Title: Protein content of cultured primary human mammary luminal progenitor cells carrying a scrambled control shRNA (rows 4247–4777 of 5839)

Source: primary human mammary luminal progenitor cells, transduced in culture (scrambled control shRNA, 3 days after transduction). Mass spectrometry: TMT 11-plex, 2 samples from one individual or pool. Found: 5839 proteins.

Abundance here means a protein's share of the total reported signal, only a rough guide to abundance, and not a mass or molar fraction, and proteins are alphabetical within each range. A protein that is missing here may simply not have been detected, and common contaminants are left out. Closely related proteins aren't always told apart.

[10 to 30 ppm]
Gene name	Name
AAR2	Protein AAR2 homolog
ABI2	Abl interactor 2
ACAD8	Isobutyryl-CoA dehydrogenase, mitochondrial
ACBD5	Acyl-CoA-binding domain-containing protein 5
ACSL5	Long-chain-fatty-acid--CoA ligase 5
ACTBL2	Beta-actin-like protein 2
ACTN2	Alpha-actinin-2
AK6	Adenylate kinase isoenzyme 6
AKAP10	A-kinase anchor protein 10, mitochondrial
AKAP11	A-kinase anchor protein 11
AKT3	RAC-gamma serine/threonine-protein kinase
ALDH3A1	Aldehyde dehydrogenase, dimeric NADP-preferring
ALMS1	Centrosome-associated protein ALMS1
ANKRD27	Ankyrin repeat domain-containing protein 27
ANKRD50	Ankyrin repeat domain-containing protein 50
ANO10	Anoctamin-10
ANTXR2	Anthrax toxin receptor 2
APOO	MICOS complex subunit MIC26
AQR	RNA helicase aquarius
ARFGEF2	Brefeldin A-inhibited guanine nucleotide-exchange protein 2
ARHGEF16	Rho guanine nucleotide exchange factor 16
ARL6IP1	ADP-ribosylation factor-like protein 6-interacting protein 1
ARMCX2	Armadillo repeat-containing X-linked protein 2
ARSB	Arylsulfatase B
ASAP2	Arf-GAP with SH3 domain, ANK repeat and PH domain-containing protein 2
ASCC2	Activating signal cointegrator 1 complex subunit 2
ASF1A	Histone chaperone ASF1A
ATP13A1	Endoplasmic reticulum transmembrane helix translocase
ATP6V1F	V-type proton ATPase subunit F
ATRN	Attractin
ATXN7L3B	Ataxin-7-like protein 3B
B3GLCT	Beta-1,3-glucosyltransferase
BCAT1	Branched-chain-amino-acid aminotransferase, cytosolic
BCL11A	BCL11 transcription factor A
BCL3	B-cell lymphoma 3 protein
BCL7C	B-cell CLL/lymphoma 7 protein family member C
BCS1L	Mitochondrial chaperone BCS1
BIRC6	Dual E2 ubiquitin-conjugating enzyme/E3 ubiquitin-protein ligase BIRC6
BLOC1S1	Biogenesis of lysosome-related organelles complex 1 subunit 1
BOD1	Biorientation of chromosomes in cell division protein 1
BPHL	Serine hydrolase BPHL
BPTF	Nucleosome-remodeling factor subunit BPTF
BRCC3	Lys-63-specific deubiquitinase BRCC36
BRD3	Bromodomain-containing protein 3
BRD7	Bromodomain-containing protein 7
BRMS1L	Breast cancer metastasis-suppressor 1-like protein
BTAF1	TATA-binding protein-associated factor 172
BTN2A1	Butyrophilin subfamily 2 member A1
BUD13	BUD13 homolog
C14orf119	Uncharacterized protein C14orf119
C15orf40	UPF0235 protein C15orf40
C17orf75	Protein Njmu-R1
C1D	Nuclear nucleic acid-binding protein C1D
C2orf49	Ashwin
CACTIN	Splicing factor Cactin
CACUL1	CDK2-associated and cullin domain-containing protein 1
CARD19	Caspase recruitment domain-containing protein 19
CCDC127	Coiled-coil domain-containing protein 127
CCDC51	Mitochondrial potassium channel
CCDC97	Coiled-coil domain-containing protein 97
CDC123	Translation initiation factor eIF2 assembly protein
CDC25C	M-phase inducer phosphatase 3
CDC37L1	Hsp90 co-chaperone Cdc37-like 1
CDC7	Cell division cycle 7-related protein kinase
CDK17	Cyclin-dependent kinase 17
CDK5RAP2	CDK5 regulatory subunit-associated protein 2
CDK7	Cyclin-dependent kinase 7
CDK9	Cyclin-dependent kinase 9
CELF2	CUGBP Elav-like family member 2
CENPH	Centromere protein H
CHAF1A	Chromatin assembly factor 1 subunit A
CHD5	Chromodomain-helicase-DNA-binding protein 5
CHD8	Chromodomain-helicase-DNA-binding protein 8
CISD3	CDGSH iron-sulfur domain-containing protein 3, mitochondrial
CKS1B	Cyclin-dependent kinases regulatory subunit 1
CLGN	Calmegin
CNOT11	CCR4-NOT transcription complex subunit 11
CNOT4	CCR4-NOT transcription complex subunit 4
COG3	Conserved oligomeric Golgi complex subunit 3
COL13A1	Collagen alpha-1(XIII) chain
COL1A1	Collagen alpha-1(I) chain
COL4A2	Collagen alpha-2(IV) chain
COL6A2	Collagen alpha-2(VI) chain
COMMD10	COMM domain-containing protein 10
COMMD2	COMM domain-containing protein 2
COMMD3	COMM domain-containing protein 3
COMMD6	COMM domain-containing protein 6
COMMD7	COMM domain-containing protein 7
COMMD8	COMM domain-containing protein 8
COPS7B	COP9 signalosome complex subunit 7b
CPT1A	Carnitine O-palmitoyltransferase 1, liver isoform
CRELD1	Protein disulfide isomerase CRELD1
CRTC1	CREB-regulated transcription coactivator 1
CRYBG3	Very large A-kinase anchor protein
CSPG4	Chondroitin sulfate proteoglycan 4
CTDP1	RNA polymerase II subunit A C-terminal domain phosphatase
CXorf38	Uncharacterized protein CXorf38
CXXC1	CXXC-type zinc finger protein 1
DAPK3	Death-associated protein kinase 3
DCAF1	DDB1- and CUL4-associated factor 1
DCAF10	DDB1- and CUL4-associated factor 10
DCAF13	DDB1- and CUL4-associated factor 13
DCAF7	DDB1- and CUL4-associated factor 7
DCP1A	mRNA-decapping enzyme 1A
DCTN6	Dynactin subunit 6
DCTPP1	dCTP pyrophosphatase 1
DGCR8	Microprocessor complex subunit DGCR8
DGLUCY	D-glutamate cyclase, mitochondrial
DGUOK	Deoxyguanosine kinase, mitochondrial
DHCR7	7-dehydrocholesterol reductase
DHRS11	Dehydrogenase/reductase SDR family member 11
DHRS4	Dehydrogenase/reductase SDR family member 4
DNAJB2	DnaJ homolog subfamily B member 2
DNAJC13	DnaJ homolog subfamily C member 13
DNAJC17	DnaJ homolog subfamily C member 17
DPCD	Protein DPCD
DROSHA	Ribonuclease 3
DSG3	Desmoglein-3
DYNLL2	Dynein light chain 2, cytoplasmic
EEF2K	Eukaryotic elongation factor 2 kinase
EFEMP1	EGF-containing fibulin-like extracellular matrix protein 1
EHHADH	Peroxisomal bifunctional enzyme
EIF1	Eukaryotic translation initiation factor 1
EIF4ENIF1	Eukaryotic translation initiation factor 4E transporter
EMSY	BRCA2-interacting transcriptional repressor EMSY
EP300	Histone acetyltransferase p300
EP400	E1A-binding protein p400
ERI3	ERI1 exoribonuclease 3
EVI5	Ecotropic viral integration site 5 protein homolog
EXO1	Exonuclease 1
EXOC6	Exocyst complex component 6
F8A1	40-kDa huntingtin-associated protein
FAIM	Fas apoptotic inhibitory molecule 1
FAM177A1	Protein FAM177A1
FAM20B	Glycosaminoglycan xylosylkinase
FAM32A	Protein FAM32A
FASTKD5	FAST kinase domain-containing protein 5, mitochondrial
FBN1	Fibrillin-1
FBP2	Fructose-1,6-bisphosphatase isozyme 2
FBXO2	F-box only protein 2
FBXO28	F-box only protein 28
FBXO3	F-box only protein 3
FBXO30	F-box only protein 30
FCHSD1	F-BAR and double SH3 domains protein 1
FGF2	Fibroblast growth factor 2
FHL3	Four and a half LIM domains protein 3
FILIP1L	Filamin A-interacting protein 1-like
FLAD1	FAD synthase
FMNL3	Formin-like protein 3
FRMD8	FERM domain-containing protein 8
FTSJ1	tRNA (cytidine(32)/guanosine(34)-2'-O)-methyltransferase
GALNT5	Polypeptide N-acetylgalactosaminyltransferase 5
GATD1	Glutamine amidotransferase-like class 1 domain-containing protein 1
GBF1	Golgi-specific brefeldin A-resistance guanine nucleotide exchange factor 1
GCC1	GRIP and coiled-coil domain-containing protein 1
GEMIN6	Gem-associated protein 6
GFM2	Ribosome-releasing factor 2, mitochondrial
GHDC	GH3 domain-containing protein
GHITM	Growth hormone-inducible transmembrane protein
GLTP	Glycolipid transfer protein
GM2A	Ganglioside GM2 activator
GMEB1	Glucocorticoid modulatory element-binding protein 1
GMPR	GMP reductase 1
GNA13	Guanine nucleotide-binding protein subunit alpha-13
GNPDA2	Glucosamine-6-phosphate deaminase 2
GON7	EKC/KEOPS complex subunit GON7
GPRIN1	G protein-regulated inducer of neurite outgrowth 1
GSTM2	Glutathione S-transferase Mu 2
GTF2A1	Transcription initiation factor IIA subunit 1
GTF2H1	General transcription factor IIH subunit 1
GTF3C5	General transcription factor 3C polypeptide 5
GTPBP3	5-taurinomethyluridine-[tRNA] synthase subunit GTPB3, mitochondrial
GTSE1	G2 and S phase-expressed protein 1
GULP1	PTB domain-containing engulfment adapter protein 1
GYG1	Glycogenin-1
HAUS3	HAUS augmin-like complex subunit 3
HDDC2	5'-deoxynucleotidase HDDC2
HDDC3	Guanosine-3',5'-bis(diphosphate) 3'-pyrophosphohydrolase MESH1
HEATR1	HEAT repeat-containing protein 1
HEATR3	HEAT repeat-containing protein 3
HEG1	Protein HEG homolog 1
HELZ	Probable helicase with zinc finger domain
HELZ2	3'-5' exoribonuclease HELZ2
HINT3	Adenosine 5'-monophosphoramidase HINT3
HLA-E	HLA class I histocompatibility antigen, alpha chain E
HLTF	Helicase-like transcription factor
HMG20B	SWI/SNF-related matrix-associated actin-dependent regulator of chromatin subfamily E member 1-related
HMMR	Hyaluronan mediated motility receptor
HPF1	Histone PARylation factor 1
IFT81	Intraflagellar transport protein 81 homolog
IL6ST	Interleukin-6 receptor subunit beta
ING4	Inhibitor of growth protein 4
ING5	Inhibitor of growth protein 5
INPP4A	Inositol polyphosphate-4-phosphatase type I A
INPP5F	Phosphatidylinositide phosphatase SAC2
INTS11	Integrator complex subunit 11
IPO9	Importin-9
IRAK1	Interleukin-1 receptor-associated kinase 1
IRAK4	Interleukin-1 receptor-associated kinase 4
IRF6	Interferon regulatory factor 6
IRS1	Insulin receptor substrate 1
ISCA2	Iron-sulfur cluster assembly 2 homolog, mitochondrial
ISOC2	Isochorismatase domain-containing protein 2
ITGB8	Integrin beta-8
JMJD1C	Probable JmjC domain-containing histone demethylation protein 2C
JTB	Protein JTB
JUN	Transcription factor Jun
KATNA1	Katanin p60 ATPase-containing subunit A1
KATNB1	Katanin p80 WD40 repeat-containing subunit B1
KCNN4	Intermediate conductance calcium-activated potassium channel protein 4
KCTD3	BTB/POZ domain-containing protein KCTD3
KDM2A	Lysine-specific demethylase 2A
KDSR	3-ketodihydrosphingosine reductase
KHDC4	KH homology domain-containing protein 4
KIAA2013	Uncharacterized protein KIAA2013
KISS1	Metastasis-suppressor KiSS-1
KLK5	Kallikrein-5
KNL1	Outer kinetochore KNL1 complex subunit KNL1
KNSTRN	Small kinetochore-associated protein
KXD1	KxDL motif-containing protein 1
KYAT1	Kynurenine--oxoglutarate transaminase 1
LAMTOR2	Ragulator complex protein LAMTOR2
LANCL2	LanC-like protein 2
LIG4	DNA ligase 4
LIN37	Protein lin-37 homolog
LRRC20	Leucine-rich repeat-containing protein 20
LTBP3	Latent-transforming growth factor beta-binding protein 3
LYN	Tyrosine-protein kinase Lyn
MACO1	Macoilin
MAML2	Mastermind-like protein 2
MAP2K7	Dual specificity mitogen-activated protein kinase kinase 7
MAP3K2	Mitogen-activated protein kinase kinase kinase 2
MAPK8	Mitogen-activated protein kinase 8
MED25	Mediator of RNA polymerase II transcription subunit 25
MED27	Mediator of RNA polymerase II transcription subunit 27
MED28	Mediator of RNA polymerase II transcription subunit 28
MED29	Mediator of RNA polymerase II transcription subunit 29
MED8	Mediator of RNA polymerase II transcription subunit 8
MEF2D	Myocyte-specific enhancer factor 2D
MELK	Maternal embryonic leucine zipper kinase
MFN2	Mitofusin-2
MGAT1	Alpha-1,3-mannosyl-glycoprotein 2-beta-N-acetylglucosaminyltransferase
MGMT	Methylated-DNA--protein-cysteine methyltransferase
MICALL2	MICAL-like protein 2
MIER1	Mesoderm induction early response protein 1
MINDY1	Ubiquitin carboxyl-terminal hydrolase MINDY-1
MIPEP	Mitochondrial intermediate peptidase
MKRN1	E3 ubiquitin-protein ligase makorin-1
MMAA	Methylmalonic aciduria type A protein, mitochondrial
MND1	Meiotic nuclear division protein 1 homolog
MOCS1	Molybdenum cofactor biosynthesis protein 1
MOCS2	Molybdopterin synthase sulfur carrier subunit
MRPL10	Large ribosomal subunit protein uL10m
MRPL20	Large ribosomal subunit protein bL20m
MRPL28	Large ribosomal subunit protein bL28m
MRPL42	Large ribosomal subunit protein mL42
MRPL48	Large ribosomal subunit protein mL48
MRPL54	Large ribosomal subunit protein mL54
MRPS14	Small ribosomal subunit protein uS14m
MRPS33	Small ribosomal subunit protein mS33
MSH3	DNA mismatch repair protein Msh3
MSTO1	Protein misato homolog 1
MTERF3	Transcription termination factor 3, mitochondrial
MTG1	Mitochondrial ribosome-associated GTPase 1
MTMR1	Phosphatidylinositol-3-phosphate phosphatase MTMR1
MTMR12	Myotubularin-related protein 12
MTMR14	Phosphatidylinositol-3,5-bisphosphate 3-phosphatase MTMR14
MTX1	Metaxin-1
MUC5AC	Mucin-5AC
MXRA7	Matrix-remodeling-associated protein 7
NAA16	N-alpha-acetyltransferase 16, NatA auxiliary subunit
NAA35	N-alpha-acetyltransferase 35, NatC auxiliary subunit
NAALADL2	Inactive N-acetylated-alpha-linked acidic dipeptidase-like protein 2
NADK	NAD kinase
NADSYN1	Glutamine-dependent NAD(+) synthetase
NAGA	Alpha-N-acetylgalactosaminidase
NAV3	Neuron navigator 3
NAXD	ATP-dependent (S)-NAD(P)H-hydrate dehydratase
NBL1	Neuroblastoma suppressor of tumorigenicity 1
NCDN	Neurochondrin
NCKIPSD	NCK-interacting protein with SH3 domain
NCOA7	Nuclear receptor coactivator 7
NDUFA11	NADH dehydrogenase [ubiquinone] 1 alpha subcomplex subunit 11
NDUFA13	NADH dehydrogenase [ubiquinone] 1 alpha subcomplex subunit 13
NDUFAB1	Acyl carrier protein, mitochondrial
NDUFAF8	NADH dehydrogenase [ubiquinone] 1 alpha subcomplex assembly factor 8
NDUFB5	NADH dehydrogenase [ubiquinone] 1 beta subcomplex subunit 5, mitochondrial
NEDD4	E3 ubiquitin-protein ligase NEDD4
NEPRO	Nucleolus and neural progenitor protein
NFAT5	Nuclear factor of activated T-cells 5
NFATC2IP	NFATC2-interacting protein
NFKBIA	NF-kappa-B inhibitor alpha
NFKBIE	NF-kappa-B inhibitor epsilon
NGLY1	Peptide-N(4)-(N-acetyl-beta-glucosaminyl)asparagine amidase
NOM1	Nucleolar MIF4G domain-containing protein 1
NRF1	Nuclear respiratory factor 1
NSD3	Histone-lysine N-methyltransferase NSD3
NSUN5	28S rRNA (cytosine-C(5))-methyltransferase
NT5DC2	5'-nucleotidase domain-containing protein 2
NUP188	Nucleoporin NUP188
NUP210	Nuclear pore membrane glycoprotein 210
NUP42	Nucleoporin NUP42
OPLAH	5-oxoprolinase
ORC6	Origin recognition complex subunit 6
OVCA2	Esterase OVCA2
OXA1L	Mitochondrial inner membrane protein OXA1L
PAIP1	Polyadenylate-binding protein-interacting protein 1
PARP2	Poly [ADP-ribose] polymerase 2
PARS2	Probable proline--tRNA ligase, mitochondrial
PCBD2	Pterin-4-alpha-carbinolamine dehydratase 2
PCCB	Propionyl-CoA carboxylase beta chain, mitochondrial
PDK1	[Pyruvate dehydrogenase (acetyl-transferring)] kinase isozyme 1, mitochondrial
PDS5B	Sister chromatid cohesion protein PDS5 homolog B
PELP1	Proline-, glutamic acid- and leucine-rich protein 1
PHACTR4	Phosphatase and actin regulator 4
PI4KB	Phosphatidylinositol 4-kinase beta
PIGS	GPI-anchor transamidase component PIGS
PIGT	GPI-anchor transamidase component PIGT
PKP4	Plakophilin-4
PLEKHA1	Pleckstrin homology domain-containing family A member 1
PLEKHF2	Pleckstrin homology domain-containing family F member 2
PLK1	Serine/threonine-protein kinase PLK1
PLP2	Proteolipid protein 2
PMM1	Phosphomannomutase 1
POLA1	DNA polymerase alpha catalytic subunit
POLB	DNA polymerase beta
POLR2L	DNA-directed RNA polymerases I, II, and III subunit RPABC5
POLR3A	DNA-directed RNA polymerase III subunit RPC1
POLR3B	DNA-directed RNA polymerase III subunit RPC2
POLRMT	DNA-directed RNA polymerase, mitochondrial
POMP	Proteasome maturation protein
PON2	Serum paraoxonase/arylesterase 2
POP7	Ribonuclease P protein subunit p20
PPIL4	Peptidyl-prolyl cis-trans isomerase-like 4
PPP1R11	E3 ubiquitin-protein ligase PPP1R11
PPP1R14C	Protein phosphatase 1 regulatory subunit 14C
PPP2R3A	Serine/threonine-protein phosphatase 2A regulatory subunit B'' subunit alpha
PPP2R5E	Serine/threonine-protein phosphatase 2A 56 kDa regulatory subunit epsilon isoform
PPTC7	Protein phosphatase PTC7 homolog
PRIM2	DNA primase large subunit
PRKAR2B	cAMP-dependent protein kinase type II-beta regulatory subunit
PRSS8	Prostasin
PRXL2B	Prostamide/prostaglandin F synthase
PSMB9	Proteasome subunit beta type-9
PSME4	Proteasome activator complex subunit 4
PSMG4	Proteasome assembly chaperone 4
PTGR3	Prostaglandin reductase 3
PTP4A1	Protein tyrosine phosphatase type IVA 1
PTP4A2	Protein tyrosine phosphatase type IVA 2
PTPN6	Tyrosine-protein phosphatase non-receptor type 6
PTPRF	Receptor-type tyrosine-protein phosphatase F
PTPRK	Receptor-type tyrosine-protein phosphatase kappa
PTPRM	Receptor-type tyrosine-protein phosphatase mu
PTRH1	Peptidyl-tRNA hydrolase
PTS	6-pyruvoyl tetrahydrobiopterin synthase
QSOX2	Sulfhydryl oxidase 2
RAB34	Ras-related protein Rab-34
RAB9A	Ras-related protein Rab-9A
RABGAP1L	Rab GTPase-activating protein 1-like, isoform 10
RABL6	Rab-like protein 6
RAPGEF6	Rap guanine nucleotide exchange factor 6
RBBP9	Serine hydrolase RBBP9
RBKS	Ribokinase
RBM5	RNA-binding protein 5
RC3H1	Roquin-1
RCHY1	RING finger and CHY zinc finger domain-containing protein 1
RDH14	Retinol dehydrogenase 14
RECQL5	ATP-dependent DNA helicase Q5
RELB	Transcription factor RelB
RFX1	MHC class II regulatory factor RFX1
RGL2	Ral guanine nucleotide dissociation stimulator-like 2
RIN1	Ras and Rab interactor 1
RIOX1	Ribosomal oxygenase 1
RMC1	Regulator of MON1-CCZ1 complex
RNASEH2B	Ribonuclease H2 subunit B
RNASEH2C	Ribonuclease H2 subunit C
RNF126	E3 ubiquitin-protein ligase RNF126
RNF5	E3 ubiquitin-protein ligase RNF5
RNPC3	RNA-binding region-containing protein 3
RPP25	Ribonuclease P protein subunit p25
RPP25L	Ribonuclease P protein subunit p25-like protein
RPP38	Ribonuclease P protein subunit p38
RPTOR	Regulatory-associated protein of mTOR
RRAGB	Ras-related GTP-binding protein B
RREB1	Ras-responsive element-binding protein 1
RSBN1L	Lysine-specific demethylase RSBN1L
RSRC2	Arginine/serine-rich coiled-coil protein 2
RUFY2	RUN and FYVE domain-containing protein 2
SAMD4B	Protein Smaug homolog 2
SBNO1	Protein strawberry notch homolog 1
SCAF8	SR-related and CTD-associated factor 8
SCAMP4	Secretory carrier-associated membrane protein 4
SCD	Stearoyl-CoA desaturase
SDC1	Syndecan-1
SDHAF4	Succinate dehydrogenase assembly factor 4, mitochondrial
SDR39U1	Epimerase family protein SDR39U1
SDSL	Serine dehydratase-like
SEMA7A	Semaphorin-7A
SETD2	Histone-lysine N-methyltransferase SETD2
SGO1	Shugoshin 1
SH3PXD2A	SH3 and PX domain-containing protein 2A
SH3RF1	E3 ubiquitin-protein ligase SH3RF1
SHANK2	SH3 and multiple ankyrin repeat domains protein 2
SHPK	Sedoheptulokinase
SKA2	Spindle and kinetochore-associated protein 2
SKA3	Spindle and kinetochore-associated protein 3
SKIC3	Superkiller complex protein 3
SLBP	Histone RNA hairpin-binding protein
SLC25A10	Mitochondrial dicarboxylate carrier
SLC30A1	Proton-coupled zinc antiporter SLC30A1
SLC30A9	Proton-coupled zinc antiporter SLC30A9, mitochondrial
SLC39A6	Zinc transporter ZIP6
SMG6	Telomerase-binding protein EST1A
SMYD2	N-lysine methyltransferase SMYD2
SNX24	Sorting nexin-24
SORT1	Sortilin
SPG21	Maspardin
SPG7	Mitochondrial inner membrane m-AAA protease component paraplegin
SPRYD7	SPRY domain-containing protein 7
SPTY2D1	Protein SPT2 homolog
SREK1	Splicing regulatory glutamine/lysine-rich protein 1
SRSF4	Serine/arginine-rich splicing factor 4
SRXN1	Sulfiredoxin-1
SS18	Protein SSXT
SSBP3	Single-stranded DNA-binding protein 3
SSU72	RNA polymerase II subunit A C-terminal domain phosphatase SSU72
STARD9	StAR-related lipid transfer protein 9
STAT6	Signal transducer and activator of transcription 6
STK26	Serine/threonine-protein kinase 26
STX16	Syntaxin-16
SUMF1	Formylglycine-generating enzyme
SURF1	Surfeit locus protein 1
SURF4	Surfeit locus protein 4
TAB2	TGF-beta-activated kinase 1 and MAP3K7-binding protein 2
TAF10	Transcription initiation factor TFIID subunit 10
TANC1	Protein TANC1
TAP2	Antigen peptide transporter 2
TARBP2	RISC-loading complex subunit TARBP2
TBC1D10A	TBC1 domain family member 10A
TBRG4	FAST kinase domain-containing protein 4
TCEA2	Transcription elongation factor A protein 2
TCF25	Ribosome quality control complex subunit TCF25
TCHP	Trichoplein keratin filament-binding protein
TEX2	Testis-expressed protein 2
TIMM22	Mitochondrial import inner membrane translocase subunit Tim22
TIMMDC1	Complex I assembly factor TIMMDC1, mitochondrial
TIMP3	Metalloproteinase inhibitor 3
TINAGL1	Tubulointerstitial nephritis antigen-like
TM9SF4	Transmembrane 9 superfamily member 4
TMCO1	Calcium load-activated calcium channel
TMED1	Transmembrane emp24 domain-containing protein 1
TMED4	Transmembrane emp24 domain-containing protein 4
TMED5	Transmembrane emp24 domain-containing protein 5
TMEM30A	Cell cycle control protein 50A
TOM1L1	TOM1-like protein 1
TOMM6	Mitochondrial import receptor subunit TOM6 homolog
TOMM7	Mitochondrial import receptor subunit TOM7 homolog
TONSL	Tonsoku-like protein
TOP3A	DNA topoisomerase 3-alpha
TOP3B	DNA topoisomerase 3-beta-1
TOR1A	Torsin-1A
TPBG	Trophoblast glycoprotein
TPRG1L	Tumor protein p63-regulated gene 1-like protein
TRAF6	TNF receptor-associated factor 6
TRAM1	Translocating chain-associated membrane protein 1
TRAPPC1	Trafficking protein particle complex subunit 1
TRAPPC2L	Trafficking protein particle complex subunit 2-like protein
TRAPPC4	Trafficking protein particle complex subunit 4
TRAPPC6B	Trafficking protein particle complex subunit 6B
TRAPPC8	Trafficking protein particle complex subunit 8
TRERF1	Transcriptional-regulating factor 1
TRIAP1	TP53-regulated inhibitor of apoptosis 1
TRIM24	Transcription intermediary factor 1-alpha
TRMT2A	tRNA (uracil-5-)-methyltransferase homolog A
TSC22D4	TSC22 domain family protein 4
TSSC4	U5 small nuclear ribonucleoprotein TSSC4
TTC17	Tetratricopeptide repeat protein 17
TTC19	Tetratricopeptide repeat protein 19, mitochondrial
TTC27	Tetratricopeptide repeat protein 27
TUBB4A	Tubulin beta-4A chain
TUSC2	Tumor suppressor candidate 2
TUT7	Terminal uridylyltransferase 7
TXNL4A	Thioredoxin-like protein 4A
UBAC1	Ubiquitin-associated domain-containing protein 1
UBE2A	Ubiquitin-conjugating enzyme E2 A
UBE2B	Ubiquitin-conjugating enzyme E2 B
UBE2D1	Ubiquitin-conjugating enzyme E2 D1
UBE2G1	Ubiquitin-conjugating enzyme E2 G1
UBE2R2	Ubiquitin-conjugating enzyme E2 R2
UBE3C	Ubiquitin-protein ligase E3C
UBE4B	Ubiquitin conjugation factor E4 B
UCKL1	Uridine-cytidine kinase-like 1
UEVLD	Ubiquitin-conjugating enzyme E2 variant 3
UNC119B	Protein unc-119 homolog B
UPF2	Regulator of nonsense transcripts 2
UQCC2	Ubiquinol-cytochrome c reductase complex assembly factor 2
USP11	Ubiquitin carboxyl-terminal hydrolase 11
USP13	Ubiquitin carboxyl-terminal hydrolase 13
USP24	Ubiquitin carboxyl-terminal hydrolase 24
USP3	Ubiquitin carboxyl-terminal hydrolase 3
USP48	Ubiquitin carboxyl-terminal hydrolase 48
VARS2	Valine--tRNA ligase, mitochondrial
VPS50	Syndetin
VTI1B	Vesicle transport through interaction with t-SNAREs homolog 1B
WDR4	tRNA (guanine-N(7)-)-methyltransferase non-catalytic subunit WDR4
WDR6	tRNA (34-2'-O)-methyltransferase regulator WDR6
WDSUB1	WD repeat, SAM and U-box domain-containing protein 1
WFS1	Wolframin
WIPF1	WAS/WASL-interacting protein family member 1
WNT2B	Protein Wnt-2b
WWC2	Protein WWC2
XPOT	Exportin-T
YIPF3	Protein YIPF3
YOD1	Ubiquitin thioesterase OTU1
YPEL5	Protein yippee-like 5
ZBTB11	Zinc finger and BTB domain-containing protein 11
ZC3H13	Zinc finger CCCH domain-containing protein 13
ZC3HAV1L	Zinc finger CCCH-type antiviral protein 1-like
ZFAND3	AN1-type zinc finger protein 3
ZFX	Zinc finger X-chromosomal protein
ZFYVE1	Zinc finger FYVE domain-containing protein 1
ZNF143	Zinc finger protein 143
ZNF148	Zinc finger protein 148
ZNF280C	Zinc finger protein 280C
ZNF281	Zinc finger protein 281
ZNF346	Zinc finger protein 346
ZNF384	Zinc finger protein 384
ZNF451	E3 SUMO-protein ligase ZNF451
ZNF740	Zinc finger protein 740
ZNF787	Zinc finger protein 787
ZNF830	Zinc finger protein 830